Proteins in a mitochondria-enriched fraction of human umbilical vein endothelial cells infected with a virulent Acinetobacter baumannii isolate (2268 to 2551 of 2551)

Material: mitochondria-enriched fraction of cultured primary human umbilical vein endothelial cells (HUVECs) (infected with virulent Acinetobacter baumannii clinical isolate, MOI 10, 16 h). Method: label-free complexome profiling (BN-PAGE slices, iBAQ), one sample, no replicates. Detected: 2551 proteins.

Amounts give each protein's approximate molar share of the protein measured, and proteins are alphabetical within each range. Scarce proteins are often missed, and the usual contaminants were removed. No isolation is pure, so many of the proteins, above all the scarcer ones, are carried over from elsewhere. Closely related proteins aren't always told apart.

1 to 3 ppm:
ADGRL2 (Adhesion G protein-coupled receptor L2) [O95490]: annotated in: postsynaptic cell membrane; ALDOC (Fructose-bisphosphate aldolase C) [P09972]; ALMS1 (Centrosome-associated protein ALMS1) [Q8TCU4]: annotated in: cytoplasm and cytoskeleton; APP (Amyloid-beta precursor protein) [P05067]: annotated in: cell membrane and membrane; ARHGEF2 (Rho guanine nucleotide exchange factor 2) [Q92974]: annotated in: cytoplasm and cytoskeleton; ASL (Argininosuccinate lyase) [P04424]; ATP1A2 (Sodium/potassium-transporting ATPase subunit alpha-2) [P50993]: annotated in: membrane and cell membrane; CLCN3 (H(+)/Cl(-) exchange transporter 3) [P51790]: annotated in: early endosome membrane and late endosome membrane; COA7 (Cytochrome c oxidase assembly factor 7) [Q96BR5]: annotated in: mitochondrion; CTNNBL1 (Beta-catenin-like protein 1) [Q8WYA6]: annotated in: nucleus and cytoplasm; DAB2 (Disabled homolog 2) [P98082]: annotated in: cytoplasm and cytoplasmic vesicle; DHPS (Deoxyhypusine synthase) [P49366]; DHX29 (ATP-dependent RNA helicase DHX29) [Q7Z478]: annotated in: cytoplasm; DIS3 (Exosome complex exonuclease RRP44) [Q9Y2L1]: annotated in: cytoplasm and nucleus; DNAJA2 (DnaJ homolog subfamily A member 2) [O60884]: annotated in: membrane; DYNC1LI1 (Cytoplasmic dynein 1 light intermediate chain 1) [Q9Y6G9]: annotated in: cytoplasm and chromosome.
EIF2AK2 (Interferon-induced, double-stranded RNA-activated protein kinase) [P19525]: annotated in: cytoplasm and nucleus; EIF2B2 (Translation initiation factor eIF2B subunit beta) [P49770]: annotated in: cytoplasm and cytosol; ENDOD1 (Endonuclease domain-containing 1 protein) [O94919]: annotated in: secreted; EPHA2 (Ephrin type-A receptor 2) [P29317]: annotated in: cell membrane and cell projection; EPS15 (Epidermal growth factor receptor substrate 15) [P42566]: annotated in: cytoplasm and cell membrane; GOLM1 (Golgi membrane protein 1) [Q8NBJ4]: annotated in: Golgi; HSD17B7 (3-keto-steroid reductase/17-beta-hydroxysteroid dehydrogenase 7) [P56937]: annotated in: endoplasmic reticulum; ITFG1 (T-cell immunomodulatory protein) [Q8TB96]: annotated in: secreted and membrane; ITGB4 (Integrin beta-4) [P16144]: annotated in: cell membrane and cell junction; LRRC8A (Volume-regulated anion channel subunit LRRC8A) [Q8IWT6]: annotated in: cell membrane and lysosome; MATR3 (Matrin-3) [P43243]: annotated in: nucleus; MBLAC2 (Acyl-coenzyme A thioesterase MBLAC2) [Q68D91]: annotated in: endoplasmic reticulum and cell membrane; MRPS18A (Large ribosomal subunit protein mL66) [Q9NVS2]: annotated in: mitochondrion; MYO1E (Unconventional myosin-Ie) [Q12965]: annotated in: cytoplasm and cytoskeleton; P2RX4 (P2X purinoceptor 4) [Q99571]: annotated in: cell membrane and lysosome; POTEE/POTEI/POTEF (POTE ankyrin domain family member E) [Q6S8J3].
PRORP (Mitochondrial ribonuclease P catalytic subunit) [O15091]: annotated in: mitochondrion; PSAP (Prosaposin) [P07602]: annotated in: lysosome and secreted; PSME4 (Proteasome activator complex subunit 4) [Q14997]: annotated in: cytoplasm and cytosol; PTPN23 (Tyrosine-protein phosphatase non-receptor type 23) [Q9H3S7]: annotated in: nucleus and cytoplasm; PUF60 (Poly(U)-binding-splicing factor PUF60) [Q9UHX1]: annotated in: nucleus; RAB31 (Ras-related protein Rab-31) [Q13636]: annotated in: Golgi and early endosome; RANBP3 (Ran-binding protein 3) [Q9H6Z4]: annotated in: cytoplasm and nucleus; RBM12 (RNA-binding protein 12) [Q9NTZ6]: annotated in: nucleus; RMND1 (Required for meiotic nuclear division protein 1 homolog) [Q9NWS8]: annotated in: mitochondrion; RRAGA (Ras-related GTP-binding protein A) [Q7L523]: annotated in: cytoplasm and nucleus; S1PR1 (Sphingosine 1-phosphate receptor 1) [P21453]: annotated in: cell membrane and endosome; SART1 (U4/U6.U5 tri-snRNP-associated protein 1) [O43290]: annotated in: nucleus; SELENBP1 (Methanethiol oxidase) [Q13228]: annotated in: nucleus and cytoplasm; SF3B2 (Splicing factor 3B subunit 2) [Q13435]: annotated in: nucleus; SKIC2 (Superkiller complex protein 2) [Q15477]: annotated in: nucleus and cytoplasm; SLC30A9 (Proton-coupled zinc antiporter SLC30A9, mitochondrial) [Q6PML9]: annotated in: mitochondrion and nucleus.
SLC38A10 (Solute carrier family 38 member 10) [Q9HBR0]: annotated in: membrane; SLC5A6 (Sodium-dependent multivitamin transporter) [Q9Y289]: annotated in: cell membrane and apical cell membrane; STS (Steryl-sulfatase) [P08842]: annotated in: cytoplasmic vesicle and secretory vesicle; SYMPK (Symplekin) [Q92797]: annotated in: cytoplasm and cytoskeleton; THNSL1 (Threonine synthase-like 1) [Q8IYQ7]; TMEM87A (Transmembrane protein 87A) [Q8NBN3]: annotated in: cell membrane and Golgi; TOR1AIP1 (Torsin-1A-interacting protein 1) [Q5JTV8]: annotated in: nucleus; UCHL5 (Ubiquitin carboxyl-terminal hydrolase isozyme L5) [Q9Y5K5]: annotated in: cytoplasm and nucleus; VPS13C (Intermembrane lipid transfer protein VPS13C) [Q709C8]: annotated in: mitochondrion and lipid droplet; XPO7 (Exportin-7) [Q9UIA9]: annotated in: cytoplasm and nucleus; XRCC4 (DNA repair protein XRCC4) [Q13426]: annotated in: nucleus and chromosome.

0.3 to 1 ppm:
ABHD16A (Phosphatidylserine lipase ABHD16A) [O95870]: annotated in: membrane; ACSS1 (Acetyl-coenzyme A synthetase 2-like, mitochondrial) [Q9NUB1]: annotated in: mitochondrion; ALG6 (Dolichyl pyrophosphate Man9GlcNAc2 alpha-1,3-glucosyltransferase) [Q9Y672]: annotated in: endoplasmic reticulum; ANKFY1 (Rabankyrin-5) [Q9P2R3]: annotated in: cytoplasm and endosome membrane; ASCC3 (Activating signal cointegrator 1 complex subunit 3) [Q8N3C0]: annotated in: nucleus and cytoplasm; ATG9A (Autophagy-related protein 9A) [Q7Z3C6]: annotated in: preautophagosomal structure membrane and cytoplasmic vesicle; ATL2 (Atlastin-2) [Q8NHH9]: annotated in: endoplasmic reticulum; ATP11A (Phospholipid-transporting ATPase IH) [P98196]: annotated in: cell membrane and early endosome; ATP11B (Phospholipid-transporting ATPase IF) [Q9Y2G3]: annotated in: recycling endosome membrane and early endosome; BAK1 (Bcl-2 homologous antagonist/killer) [Q16611]: annotated in: mitochondrion; BICD2 (Protein bicaudal D homolog 2) [Q8TD16]: annotated in: Golgi and cytoplasm.
BLTP2 (Bridge-like lipid transfer protein family member 2) [Q14667]: annotated in: cell membrane and endoplasmic reticulum; BNIP1 (Vesicle transport protein SEC20) [Q12981]: annotated in: endoplasmic reticulum and mitochondrion; C1orf122 (Uncharacterized protein C1orf122) [Q6ZSJ8]; C1QTNF5 (Complement C1q tumor necrosis factor-related protein 5) [Q9BXJ0]: annotated in: secreted; CACNA2D1 (Voltage-dependent calcium channel subunit alpha-2/delta-1) [P54289]: annotated in: membrane and cell membrane; CAMK2D (Calcium/calmodulin-dependent protein kinase type II subunit delta) [Q13557]: annotated in: cell membrane and sarcolemma; CAMLG (Guided entry of tail-anchored proteins factor CAMLG) [P49069]: annotated in: endoplasmic reticulum; CCDC6 (Coiled-coil domain-containing protein 6) [Q16204]: annotated in: cytoplasm and cytoskeleton; CDC42BPB (Serine/threonine-protein kinase MRCK beta) [Q9Y5S2]: annotated in: cytoplasm and cell membrane; CEP41 (Centrosomal protein of 41 kDa) [Q9BYV8]: annotated in: cytoplasm and cytoskeleton; COL4A2 (Collagen alpha-2(IV) chain) [P08572]: annotated in: secreted and extracellular space.
CPNE2 (Copine-2) [Q96FN4]: annotated in: cytoplasm and nucleus; CPSF7 (Cleavage and polyadenylation specificity factor subunit 7) [Q8N684]: annotated in: nucleus and cytoplasm; CUL4A (Cullin-4A) [Q13619]; DAG1 (Dystroglycan 1) [Q14118]: annotated in: secreted and extracellular space; DBT (Lipoamide acyltransferase component of branched-chain alpha-keto acid dehydrogenase complex, mitochondrial) [P11182]: annotated in: mitochondrion; DDX42 (ATP-dependent RNA helicase DDX42) [Q86XP3]: annotated in: cytoplasm and nucleus; DDX47 (Probable ATP-dependent RNA helicase DDX47) [Q9H0S4]: annotated in: nucleus and nucleolus; DLG1 (Disks large homolog 1) [Q12959]: annotated in: cell membrane and basolateral cell membrane; DMBT1 (Scavenger receptor cysteine-rich domain-containing protein DMBT1) [Q9UGM3]: annotated in: secreted; DNAJC2 (DnaJ homolog subfamily C member 2) [Q99543]: annotated in: nucleus and cytoplasm; DOLK (Dolichol kinase) [Q9UPQ8]: annotated in: endoplasmic reticulum.
DPY19L3 (Protein C-mannosyl-transferase DPY19L3) [Q6ZPD9]: annotated in: endoplasmic reticulum; DSP (Desmoplakin) [P15924]: annotated in: cell junction and desmosome; EIF2B5 (Translation initiation factor eIF2B subunit epsilon) [Q13144]: annotated in: cytoplasm and cytosol; ELAC2 (Zinc phosphodiesterase ELAC protein 2) [Q9BQ52]: annotated in: mitochondrion and nucleus; ENPP4 (Bis(5'-adenosyl)-triphosphatase ENPP4) [Q9Y6X5]: annotated in: cell membrane; ENY2 (Transcription and mRNA export factor ENY2) [Q9NPA8]: annotated in: nucleus and nucleoplasm; FDX2 (Ferredoxin-2, mitochondrial) [Q6P4F2]: annotated in: mitochondrion; FLAD1 (FAD synthase) [Q8NFF5]: annotated in: mitochondrion and cytoplasm; GBA2 (Non-lysosomal glucosylceramidase) [Q9HCG7]: annotated in: endoplasmic reticulum and Golgi; GGCX (Vitamin K-dependent gamma-carboxylase) [P38435]: annotated in: endoplasmic reticulum; GOLGA5 (Golgin subfamily A member 5) [Q8TBA6]: annotated in: Golgi.
GPR107 (Protein GPR107) [Q5VW38]: annotated in: cell membrane and Golgi; GTF2F1 (General transcription factor IIF subunit 1) [P35269]: annotated in: nucleus; GTF2I (General transcription factor II-I) [P78347]: annotated in: cytoplasm and nucleus; GXYLT1 (Glucoside xylosyltransferase 1) [Q4G148]: annotated in: membrane; HDGFL2 (Hepatoma-derived growth factor-related protein 2) [Q7Z4V5]: annotated in: nucleus and cytoplasm; HEATR3 (HEAT repeat-containing protein 3) [Q7Z4Q2]; HSD17B8 ((3R)-3-hydroxyacyl-CoA dehydrogenase) [Q92506]: annotated in: mitochondrion; HSPA14 (Heat shock 70 kDa protein 14) [Q0VDF9]: annotated in: cytoplasm and cytosol; HSPA4L (Heat shock 70 kDa protein 4L) [O95757]: annotated in: cytoplasm and nucleus; IGF2R (Cation-independent mannose-6-phosphate receptor) [P11717]: annotated in: Golgi and endosome membrane; ITGB5 (Integrin beta-5) [P18084]: annotated in: cell membrane.
LAMC1 (Laminin subunit gamma-1) [P11047]: annotated in: secreted and extracellular space; LRBA (Lipopolysaccharide-responsive and beige-like anchor protein) [P50851]: annotated in: cell membrane and endoplasmic reticulum; LRRC32 (Transforming growth factor beta activator LRRC32) [Q14392]: annotated in: cell membrane and cell surface; LRRC8C (Volume-regulated anion channel subunit LRRC8C) [Q8TDW0]: annotated in: cell membrane and endoplasmic reticulum; LTBP2 (Latent-transforming growth factor beta-binding protein 2) [Q14767]: annotated in: secreted and extracellular space; LYRM2 (LYR motif-containing protein 2) [Q9NU23]: annotated in: mitochondrion; LZTFL1 (Leucine zipper transcription factor-like protein 1) [Q9NQ48]: annotated in: cytoplasm; MAD1L1 (Mitotic spindle assembly checkpoint protein MAD1) [Q9Y6D9]: annotated in: nucleus and chromosome; MAN2C1 (Alpha-mannosidase 2C1) [Q9NTJ4]: annotated in: cytoplasm; MFN1 (Mitofusin-1) [Q8IWA4]: annotated in: mitochondrion and cytoplasm; MGME1 (Mitochondrial genome maintenance exonuclease 1) [Q9BQP7]: annotated in: mitochondrion.
MIA3 (Transport and Golgi organization protein 1 homolog) [Q5JRA6]: annotated in: endoplasmic reticulum; MOV10 (Helicase MOV-10) [Q9HCE1]: annotated in: cytoplasm and p-body; MRC2 (C-type mannose receptor 2) [Q9UBG0]: annotated in: membrane; MRPL35 (Large ribosomal subunit protein bL35m) [Q9NZE8]: annotated in: mitochondrion; NCBP1 (Nuclear cap-binding protein subunit 1) [Q09161]: annotated in: nucleus and cytoplasm; NIT1 (Deaminated glutathione amidase) [Q86X76]: annotated in: mitochondrion and cytoplasm; NT5DC1 (5'-nucleotidase domain-containing protein 1) [Q5TFE4]; NUMB (Protein numb homolog) [P49757]: annotated in: cell membrane and endosome membrane; OSBPL9 (Oxysterol-binding protein-related protein 9) [Q96SU4]: annotated in: late endosome membrane and Golgi; PEX13 (Peroxisomal membrane protein PEX13) [Q92968]: annotated in: peroxisome; PGM1 (Phosphoglucomutase-1) [P36871]: annotated in: cytoplasm.
PNPLA6 (Patatin-like phospholipase domain-containing protein 6) [Q8IY17]: annotated in: endoplasmic reticulum; POLR1A (DNA-directed RNA polymerase I subunit RPA1) [O95602]: annotated in: nucleus and nucleolus; POLR1C (DNA-directed RNA polymerases I and III subunit RPAC1) [O15160]: annotated in: nucleus and nucleolus; POLR2H (DNA-directed RNA polymerases I, II, and III subunit RPABC3) [P52434]: annotated in: nucleus and nucleolus; POP1 (Ribonucleases P/MRP protein subunit POP1) [Q99575]: annotated in: nucleus and nucleolus; PPP1R18 (Phostensin) [Q6NYC8]: annotated in: cytoplasm and cytoskeleton; PRB4/PRB3 (Basic salivary proline-rich protein 4) [P10163]: annotated in: secreted; PREB (Guanine nucleotide-exchange factor SEC12) [Q9HCU5]: annotated in: endoplasmic reticulum and nucleus; PRKCD (Protein kinase C delta type) [Q05655]: annotated in: cytoplasm and perinuclear region; PRPF4 (U4/U6 small nuclear ribonucleoprotein Prp4) [O43172]: annotated in: nucleus; PSEN1 (Presenilin-1) [P49768]: annotated in: endoplasmic reticulum and Golgi.
PSMB10 (Proteasome subunit beta type-10) [P40306]: annotated in: cytoplasm and nucleus; PTPN11 (Tyrosine-protein phosphatase non-receptor type 11) [Q06124]: annotated in: cytoplasm and nucleus; RABEP2 (Rab GTPase-binding effector protein 2) [Q9H5N1]: annotated in: cytoplasm and early endosome; RASA1 (Ras GTPase-activating protein 1) [P20936]: annotated in: cytoplasm; RELCH (RAB11-binding protein RELCH) [Q9P260]: annotated in: recycling endosome and Golgi; RIPOR1 (Rho family-interacting cell polarization regulator 1) [Q6ZS17]: annotated in: cytoplasm and Golgi; RPAP3 (RNA polymerase II-associated protein 3) [Q9H6T3]; RTN3 (Reticulon-3) [O95197]: annotated in: endoplasmic reticulum and Golgi; RUFY1 (RUN and FYVE domain-containing protein 1) [Q96T51]: annotated in: early endosome membrane; S100A8 (Protein S100-A8) [P05109]: annotated in: secreted and cytoplasm; SEPTIN8 (Septin-8) [Q92599]: annotated in: cytoplasm and cytoskeleton.
SHTN1 (Shootin-1) [A0MZ66]: annotated in: perikaryon and cell projection; SIAE (Sialate O-acetylesterase) [Q9HAT2]: annotated in: lysosome and cytoplasm; SKIC3 (Superkiller complex protein 3) [Q6PGP7]: annotated in: cytoplasm and nucleus; SKP1 (S-phase kinase-associated protein 1) [P63208]; SLC12A7 (Solute carrier family 12 member 7) [Q9Y666]: annotated in: cell membrane; SLC12A9 (Solute carrier family 12 member 9) [Q9BXP2]: annotated in: cell membrane and lysosome; SLC1A1 (Excitatory amino acid transporter 3) [P43005]: annotated in: cell membrane and apical cell membrane; SMC4 (Structural maintenance of chromosomes protein 4) [Q9NTJ3]: annotated in: nucleus and cytoplasm; SNRNP70 (U1 small nuclear ribonucleoprotein 70 kDa) [P08621]: annotated in: nucleus and nucleoplasm; SRPK1 (SRSF protein kinase 1) [Q96SB4]: annotated in: cytoplasm and nucleus; STAT1 (Signal transducer and activator of transcription 1-alpha/beta) [P42224]: annotated in: cytoplasm and nucleus.
STX8 (Syntaxin-8) [Q9UNK0]: annotated in: membrane; SUMO1/SUMO1P1 (Small ubiquitin-related modifier 1) [P63165]: annotated in: nucleus and cytoplasm; SUPT6H (Transcription elongation factor SPT6) [Q7KZ85]: annotated in: nucleus; TACC1 (Transforming acidic coiled-coil-containing protein 1) [O75410]: annotated in: cytoplasm and nucleus; TBL2 (Transducin beta-like protein 2) [Q9Y4P3]; TCOF1 (Treacle protein) [Q13428]: annotated in: nucleus and nucleolus; THRAP3 (Thyroid hormone receptor-associated protein 3) [Q9Y2W1]: annotated in: nucleus and nucleoplasm; TKFC (Triokinase/FMN cyclase) [Q3LXA3]; TMEM161A (Transmembrane protein 161A) [Q9NX61]: annotated in: membrane; TMEM164 (Transmembrane protein 164) [Q5U3C3]: annotated in: membrane; TMEM63A (Mechanosensitive cation channel TMEM63A) [O94886]: annotated in: lysosome and early endosome membrane.
TRAPPC11 (Trafficking protein particle complex subunit 11) [Q7Z392]: annotated in: Golgi; TRIP11 (Thyroid receptor-interacting protein 11) [Q15643]: annotated in: Golgi and cytoplasm; TRMT6 (tRNA (adenine(58)-N(1))-methyltransferase non-catalytic subunit TRM6) [Q9UJA5]: annotated in: nucleus; TSTD1 (Thiosulfate:glutathione sulfurtransferase) [Q8NFU3]: annotated in: cytoplasm and perinuclear region; UBE3A (Ubiquitin-protein ligase E3A) [Q05086]: annotated in: cytoplasm and nucleus; USP24 (Ubiquitin carboxyl-terminal hydrolase 24) [Q9UPU5]; USP25 (Ubiquitin carboxyl-terminal hydrolase 25) [Q9UHP3]: annotated in: cytoplasm and nucleus; USP47 (Ubiquitin carboxyl-terminal hydrolase 47) [Q96K76]: annotated in: cytoplasm; VPS13A (Intermembrane lipid transfer protein VPS13A) [Q96RL7]: annotated in: mitochondrion and endoplasmic reticulum; XPNPEP3 (Xaa-Pro aminopeptidase 3) [Q9NQH7]: annotated in: mitochondrion and cytoplasm; XYLT2 (Xylosyltransferase 2) [Q9H1B5]: annotated in: Golgi and secreted.
YBEY (Endoribonuclease YbeY) [P58557]: annotated in: nucleus; ZC3HAV1 (Zinc finger CCCH-type antiviral protein 1) [Q7Z2W4]: annotated in: cytoplasm and nucleus; ZDHHC13 (Palmitoyltransferase ZDHHC13) [Q8IUH4]: annotated in: Golgi and cytoplasmic vesicle membrane; ZDHHC5 (Palmitoyltransferase ZDHHC5) [Q9C0B5]: annotated in: cell membrane and synapse; ZZEF1 (Zinc finger ZZ-type and EF-hand domain-containing protein 1) [O43149].

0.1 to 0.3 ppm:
ADGRG6 (Adhesion G-protein coupled receptor G6) [Q86SQ4]: annotated in: cell membrane; AFDN (Afadin) [P55196]: annotated in: cell junction and adherens junction; ALDH16A1 (Aldehyde dehydrogenase family 16 member A1) [Q8IZ83]; AP3D1 (AP-3 complex subunit delta-1) [O14617]: annotated in: cytoplasm and Golgi; APPL1 (DCC-interacting protein 13-alpha) [Q9UKG1]: annotated in: early endosome membrane and nucleus; ARFGEF1 (Brefeldin A-inhibited guanine nucleotide-exchange protein 1) [Q9Y6D6]: annotated in: cytoplasm and perinuclear region; BCKDHB (2-oxoisovalerate dehydrogenase subunit beta, mitochondrial) [P21953]: annotated in: mitochondrion; BTN2A1 (Butyrophilin subfamily 2 member A1) [Q7KYR7]: annotated in: membrane; CD274 (Programmed cell death 1 ligand 1) [Q9NZQ7]: annotated in: cell membrane and early endosome membrane; CLIP2 (CAP-Gly domain-containing linker protein 2) [Q9UDT6]: annotated in: cytoplasm and cytoskeleton; CSNK2B (Casein kinase II subunit beta) [P67870]: annotated in: nucleus; CTTNBP2NL (CTTNBP2 N-terminal-like protein) [Q9P2B4]: annotated in: cell projection and lamellipodium; CUL3 (Cullin-3) [Q13618]: annotated in: nucleus and Golgi; DNAH8 (Dynein axonemal heavy chain 8) [Q96JB1]: annotated in: cytoplasm and cytoskeleton; EML3 (Echinoderm microtubule-associated protein-like 3) [Q32P44]: annotated in: cytoplasm and cytoskeleton.
ERO1B (ERO1-like protein beta) [Q86YB8]: annotated in: endoplasmic reticulum; FNDC3A (Fibronectin type-III domain-containing protein 3A) [Q9Y2H6]: annotated in: Golgi; FOCAD (Focadhesin) [Q5VW36]: annotated in: cell junction and focal adhesion; GOLIM4 (Golgi integral membrane protein 4) [O00461]: annotated in: Golgi and endosome membrane; IPO11 (Importin-11) [Q9UI26]: annotated in: cytoplasm and nucleus; ITPR3 (Inositol 1,4,5-trisphosphate-gated calcium channel ITPR3) [Q14573]: annotated in: endoplasmic reticulum and cytoplasmic vesicle; KNTC1 (Kinetochore-associated protein 1) [P50748]: annotated in: cytoplasm and nucleus; MON2 (Protein MON2 homolog) [Q7Z3U7]: annotated in: early endosome membrane; MTPAP (Poly(A) RNA polymerase, mitochondrial) [Q9NVV4]: annotated in: cytoplasm and mitochondrion; MYO1B (Unconventional myosin-Ib) [O43795]; NOMO1 (BOS complex subunit NOMO1) [Q15155]: annotated in: endoplasmic reticulum; PCDH1 (Protocadherin-1) [Q08174]: annotated in: cell junction and cell membrane; PDS5A (Sister chromatid cohesion protein PDS5 homolog A) [Q29RF7]: annotated in: nucleus; PI4KA (Phosphatidylinositol 4-kinase alpha) [P42356]: annotated in: cytoplasm and cell membrane; PIEZO1 (Piezo-type mechanosensitive ion channel component 1) [Q92508]: annotated in: endoplasmic reticulum and cell membrane.
PIGG (GPI ethanolamine phosphate transferase 2, catalytic subunit) [Q5H8A4]: annotated in: endoplasmic reticulum; PLCG1 (1-phosphatidylinositol 4,5-bisphosphate phosphodiesterase gamma-1) [P19174]: annotated in: cell projection and lamellipodium; POLR1B (DNA-directed RNA polymerase I subunit RPA2) [Q9H9Y6]: annotated in: nucleus and nucleolus; PRPF40A (Pre-mRNA-processing factor 40 homolog A) [O75400]: annotated in: nucleus; PTPRA (Receptor-type tyrosine-protein phosphatase alpha) [P18433]: annotated in: cell membrane and cell junction; PTPRF (Receptor-type tyrosine-protein phosphatase F) [P10586]: annotated in: membrane; QSOX2 (Sulfhydryl oxidase 2) [Q6ZRP7]: annotated in: membrane and secreted; RAB11FIP5 (Rab11 family-interacting protein 5) [Q9BXF6]: annotated in: cytoplasm and recycling endosome membrane; RABEP1 (Rab GTPase-binding effector protein 1) [Q15276]: annotated in: cytoplasm and early endosome; RNF20 (E3 ubiquitin-protein ligase BRE1A) [Q5VTR2]: annotated in: nucleus; ROCK2 (Rho-associated protein kinase 2) [O75116]: annotated in: cytoplasm and cell membrane; RUSF1 (RUS family member 1) [Q96GQ5]: annotated in: membrane; SCFD2 (Sec1 family domain-containing protein 2) [Q8WU76]; SEC23B (Protein transport protein Sec23B) [Q15437]: annotated in: cytoplasmic vesicle and copii-coated vesicle membrane; SEPTIN9 (Septin-9) [Q9UHD8]: annotated in: cytoplasm and cytoskeleton.
SF3A2 (Splicing factor 3A subunit 2) [Q15428]: annotated in: nucleus; SLC26A2 (Sulfate transporter) [P50443]: annotated in: cell membrane and apical cell membrane; SLC9A1 (Sodium/hydrogen exchanger 1) [P19634]: annotated in: cell membrane and basolateral cell membrane; SQLE (Squalene monooxygenase) [Q14534]: annotated in: microsome membrane and endoplasmic reticulum; STEAP3 (Metalloreductase STEAP3) [Q658P3]: annotated in: endosome membrane; SUPT16H (FACT complex subunit SPT16) [Q9Y5B9]: annotated in: nucleus and chromosome; TBC1D4 (TBC1 domain family member 4) [O60343]: annotated in: cytoplasm; TJP1 (Tight junction protein 1) [Q07157]: annotated in: cell membrane and cell junction; TMEM120A (Transmembrane protein 120A) [Q9BXJ8]: annotated in: cell membrane and nucleus; TMEM237 (Transmembrane protein 237) [Q96Q45]: annotated in: membrane and cell projection; TOP2B (DNA topoisomerase 2-beta) [Q02880]: annotated in: nucleus and nucleolus; UBTD2 (Ubiquitin domain-containing protein 2) [Q8WUN7]: annotated in: cytoplasm; WASHC5 (WASH complex subunit 5) [Q12768]: annotated in: cytoplasm and cytosol; WDR4 (tRNA (guanine-N(7)-)-methyltransferase non-catalytic subunit WDR4) [P57081]: annotated in: nucleus and chromosome; ZNF185 (Zinc finger protein 185) [O15231]: annotated in: cytoplasm and cytoskeleton.

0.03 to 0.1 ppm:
AAK1 (Uncharacterized protein FLJ45252) [Q6ZSR9]; ADAR (Double-stranded RNA-specific adenosine deaminase) [P55265]: annotated in: cytoplasm and nucleus; AGL (Glycogen debranching enzyme) [P35573]: annotated in: cytoplasm; ATP13A3 (Polyamine-transporting ATPase 13A3) [Q9H7F0]: annotated in: recycling endosome membrane and early endosome membrane; B3GALT6 (Beta-1,3-galactosyltransferase 6) [Q96L58]: annotated in: Golgi; BAG6 (Large proline-rich protein BAG6) [P46379]: annotated in: cytoplasm and cytosol; CAD (Multifunctional protein CAD) [P27708]: annotated in: cytoplasm and nucleus; CLINT1 (Clathrin interactor 1) [Q14677]: annotated in: cytoplasm and perinuclear region; COG5 (Conserved oligomeric Golgi complex subunit 5) [Q9UP83]: annotated in: cytoplasm and cytosol; COG6 (Conserved oligomeric Golgi complex subunit 6) [Q9Y2V7]: annotated in: Golgi; DNAAF5 (Dynein axonemal assembly factor 5) [Q86Y56]: annotated in: cytoplasm and dynein axonemal particle; FHOD1 (FH1/FH2 domain-containing protein 1) [Q9Y613]: annotated in: cytoplasm and cytoskeleton; GBF1 (Golgi-specific brefeldin A-resistance guanine nucleotide exchange factor 1) [Q92538]: annotated in: Golgi and endoplasmic reticulum; GK/GK3 (Glycerol kinase) [P32189]: annotated in: mitochondrion and nucleus; PANK4 (4'-phosphopantetheine phosphatase) [Q9NVE7]: annotated in: cytoplasm; RAI14 (Ankycorbin) [Q9P0K7]: annotated in: cytoplasm and cytoskeleton; RANBP2 (E3 SUMO-protein ligase RanBP2) [P49792]: annotated in: nucleus and nuclear pore complex; RASA3 (Ras GTPase-activating protein 3) [Q14644]: annotated in: cell membrane; STRN (Striatin) [O43815]: annotated in: cytoplasm and membrane; TNKS1BP1 (182 kDa tankyrase-1-binding protein) [Q9C0C2]: annotated in: nucleus and cytoplasm; UBE4A (Ubiquitin conjugation factor E4 A) [Q14139]: annotated in: cytoplasm; UBR4 (E3 ubiquitin-protein ligase UBR4) [Q5T4S7]: annotated in: cytoplasm and cytoskeleton; WDR11 (WD repeat-containing protein 11) [Q9BZH6]: annotated in: cytoplasm and cytoskeleton.

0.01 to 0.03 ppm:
CLTCL1 (Clathrin heavy chain 2) [P53675]: annotated in: cytoplasmic vesicle membrane and membrane; COL5A1 (Collagen alpha-1(V) chain) [P20908]: annotated in: secreted and extracellular space; GTF3C1 (General transcription factor 3C polypeptide 1) [Q12789]: annotated in: nucleus; RRP12 (RRP12-like protein) [Q5JTH9]: annotated in: nucleus and nucleolus; TRIP12 (E3 ubiquitin-protein ligase TRIP12) [Q14669]: annotated in: nucleus and nucleoplasm.